## glnA, Glutamine synthetase in Yersinia pestis [A0A380PI11]

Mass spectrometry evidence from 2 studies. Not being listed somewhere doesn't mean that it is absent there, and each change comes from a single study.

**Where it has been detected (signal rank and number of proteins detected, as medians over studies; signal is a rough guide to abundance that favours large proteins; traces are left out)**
• cultured cells | no. 71 of 1600 (1 study)
• flea proventriculus (Yersinia pestis with Xenopsylla cheopis) | no. 200 of 1300 (1 study)

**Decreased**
• Yersinia pestis KIM10+ grown in LB broth at 37 °C to mid-exponential phase | hdfR deletion vs wild type, grown at 37 °C | 2× (n=5)